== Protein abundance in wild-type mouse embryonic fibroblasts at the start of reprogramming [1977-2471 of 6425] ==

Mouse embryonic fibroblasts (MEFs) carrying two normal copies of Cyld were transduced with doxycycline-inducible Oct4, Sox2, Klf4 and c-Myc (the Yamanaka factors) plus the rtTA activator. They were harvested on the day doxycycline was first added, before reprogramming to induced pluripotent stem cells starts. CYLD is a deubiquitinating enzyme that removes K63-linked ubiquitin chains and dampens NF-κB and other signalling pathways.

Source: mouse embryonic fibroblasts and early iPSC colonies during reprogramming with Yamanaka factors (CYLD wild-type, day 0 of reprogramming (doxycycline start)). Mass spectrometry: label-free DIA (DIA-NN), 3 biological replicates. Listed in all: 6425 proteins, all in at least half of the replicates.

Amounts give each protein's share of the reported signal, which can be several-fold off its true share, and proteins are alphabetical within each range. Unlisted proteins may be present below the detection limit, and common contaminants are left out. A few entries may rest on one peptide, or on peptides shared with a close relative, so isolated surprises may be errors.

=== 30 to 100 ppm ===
0610012G03Rik; Aaas; Abcc1; Abhd12; Abhd6; Acad8; Acp1; Acsf2; Actg1/Actg2/Acta1/…; Actl6a; Actr10; Adcy6; Adgrf5; Adi1; Ado; Afdn; Afg2a; Agpat3; Ahctf1; Akap8; Akap9; Alad; Aldh16a1; Aldh3a2; Aldh9a1; Amotl2; Anapc1; Anapc7; Ano6.
Ap1g1; Apmap; Aqr; Arfgap3; Arfrp1; Arglu1; Arhgap17; Arl6ip5; Arsb; Ascc3; Ate1; Atp6v0a1; Atp6v0d1; Atp6v1c1; Atpaf1; Bax; Baz1b; Blmh; Bop1; Bsg; Bzw2; Capn1; Carm1; Ccdc102a; Ccdc137; Ccdc47; Ccdc6; Ccdc88a; Cct6b.
Cd151; Cd248; Cdc23; Cdc40; Cdca8; Cdh2; Cdk16/Cdk18/Cdk17; Cdk5; Cdkn2aip; Cers5; Champ1; Cherp; Cisd3; Clasp1; Clca3a1; Clptm1l; Cmtr1; Cnpy3; Cobll1; Col3a1; Col4a1; Col6a2; Cops2; Cops6; Cops8; Cotl1; Cox7b; Cpne2; Cpsf1.
Cpsf2; Cpsf4; Creld2; Crk; Crkl; Crlf3; Crtap; Csnk1d; Csnk2a2; Csnk2b; Csrp2; Ctbp2; Ctsc; Cul3; Cul4a; Cul4b/Cul4a; Cwc27; Cyb5a; Cybc1; Cyfip1; Dctd; Ddi2; Ddx52; Ddx56; Dglucy; Dhrs7b; Dhx29; Dhx30; Dido1.
Dlg1; Dlg4/Dlg1; Dnaaf10; Dnajc11; Dnajc2; Dnajc7; Dnm1l; Dnm2; Dock9; Dpp9; Ears2; Ebag9; Edc4; Eea1; Efhd2; Ehd3/Ehd1; Ehd4/Ehd3/Ehd1; Ei24; Eif2b4; Eif2b5; Elmo2; Emc4; Emc8; Emg1; Eno3; Enoph1; Ephb3/Ephb4/Ephb2/…; Eps8; Erc1.
Esf1; Exosc3; F2r; Faf1; Fam98b; Fancd2; Fat3; Fkbp7; Fmr1; Foxk1; Ftl1; Fubp3; Galnt17; Gatad2a; Gatad2b; Ggcx; Ghitm; Gipc1; Git2; Gja1; Gk; Gm2a; Gna13; Gnl1; Gnptab; Golga2; Gpaa1; Gpkow; Gps1.
Gpx4; Grhpr; Gsk3a; Gstm1/Gstm2/Gstm5; Gstm2; Gtf2f1; Hbs1l; Hdac2; Hibadh; Hmg20a; Hmox1; Hook3; Hsd17b7; Hsd17b8; Hsdl1; Hsf1; Hspa14; Ik; IntS13; Ints3; Isyna1; Itch; Itga6; Itpa; Itsn2; Iws1; Jak1; Jup; Kank2.
Kdm1a; Kif13b; Kif1c/Kif1b; Kmt2d; Lactb2; Lamtor1; Lamtor2; Larp4b; Loxl3; Lrpap1; Lsm4; Ltv1; Ly75; Lypla1; Mad2l1; Maob; Map2k2; Map2k3; Map3k20; Map4k5; Map6; Mapk8/Mapk9; Marchf5; Mat2b; Mavs; Mccc1; Mcl1; Me1; Med25.
Mettl6; Mfap1a/Mfap1b; Mff; Mgst3; Micu1; Mki67; Mob1b/Mob1a; Mpc1; Mrpl10; Mrpl11; Mrpl24; Mrpl3; Mrpl32; Mrpl38; Mrpl45; Mrps18b; Mrps22; Mrps23; Mrps27; Mtco1; Mtmr2; Napg; Nav1; Ncaph2; Ncbp3; Ncor1; Ncstn; Ndufa1; Ndufa10.
Ndufa6; Ndufaf2; Ndufs5; Necap2; Nexn; Nfic; Nfix/Nfia; Nfkb2; Nip7; Nisch; Nit2; Nln; Nol6; Nop53; Npm3; Nr3c1; Nubp2; Nucks1; Nup133; Nup188; Ogt; Opa1; Ostf1; MLV-related proviral Env polyprotein (P10404); Pabpc2; Pabpn1; Pacs1; Pak1/Pak3/Pak2; Parva.
Pawr; Pcca; Pclaf; Pcyox1l; Pfdn2; Pfkp; Pgam5; Pgm3; Phactr4; Phf3; Phlda3; Phldb1; Pi4k2a; Pigs; Pigw; Pih1d1; Pip4p2; Plekhf1; Plod1; Pml; Pmm1/Pmm2; Pmpca; Pmpcb; Pnisr; Pola1; Poldip2; Postn; Ppan; Ppih.
Ppil1; Ppm1b/Ppm1a; Ppm1g; Ppme1; Ppp1r2; Ppp4c; Ppp4r1; Prdx3; Prkar2b; Prkca/Prkcb; Prkra; Prnp; Prpf4; Prps1l1; Prpsap1; Prrc1; Psmd5; Psph; Ptges; Ptgs2; Ptpn11; Ptpra; Ptrh2; Pum1; Pxdn; Pym1; Qki; Rab4a; Rab8a.
Racgap1; Rad50; Raph1; Rasa3; Rbm26; Rbm27; Rbm34; Rbm7; Reep5; Rftn1; Riok3; Ripk1; Rnf31; Rpa1; Rpa3; Rpf1; Rragc; Rrm2; Rrp15; Rrp9; Rrs1; S100a6; Safb2; Samd4a; Sap18; Sap30bp; Sart3; Scamp4; Scp2.
Scpep1; Scyl1; Sdhc; Sec14l1; Sec16a; Sec23b; Senp1; Senp3; Septin8; Sf3b6; Sh3gl1; Sh3pxd2b; Shmt1; Siglec12; Skic3; Skic8; Slc12a2; Slc25a12; Slc27a3; Slc38a10; Slc4a2; Slc5a3; Slc9a1; Slco2a1; Smarcb1; Smarcd2; Smc2; Smchd1; Smg9.
Smtn; Snx2; Snx7; Spart; Specc1l; Sri; Srsf9; Srxn1; Ssr1; Stat1; Stat3; Stim2; Stk24; Stmn2; Stt3b; Stx4; Stxbp1; Sumf1; Susd6; Syne3; Synj2bp; Taok1; Tbca; Tcf20; Tfe3/Tfeb; Thbd; Thumpd1; Tial1; Tigar.
Timm13; Timm17a; Timm50; Tinagl1; Tmem115; Tmprss13; Tmtc3; Tnfrsf10b; Tollip; Tpx2; Trim24; Trim25; Trim3; Trio; Triobp; Trip11; Trir; Trmt2a; Ttll12; Tubg1; Tusc3/Magt1; Uap1; Uba5; Ubfd1; Ubxn4; Ufc1; Uqcrb; Uqcrq; Usp4.
Utp14a; Utrn; Vapb; Vps13a; Vps26b; Vps4b; Vrk1; Vwa5a; Wbp2; Wdfy1; Wdr18; Wipi2; Wls; Wwox; Xirp2/Lima1; Xpnpep1; Xpo5; Xrcc5; Xrcc6; Yars2; Yipf5; Ykt6; Ythdc1; Zc2hc1a; Zc3h7b; Zc3hav1; Zcchc8; Zdhhc20; Zdhhc23.
Znf207; Znf326.